BP2701 – Membrane transport protein, Bordetella pertussis

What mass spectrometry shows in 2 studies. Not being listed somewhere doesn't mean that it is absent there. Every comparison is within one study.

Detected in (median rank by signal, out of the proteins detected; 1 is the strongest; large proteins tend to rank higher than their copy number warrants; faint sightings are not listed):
• cultured cells	rank 710 of 1700 (2 studies, 320 to 1100)

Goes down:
• Bordetella pertussis Tohama I cultured in Steiner-Scholte medium | hfq deletion vs wild type, both in iron-replete medium | quantified only in WT iron-replete (n=4)
• Bordetella pertussis Tohama I cultured in Steiner-Scholte medium | iron-depleted vs iron-replete medium, wild type | quantified only in WT iron-replete (n=4)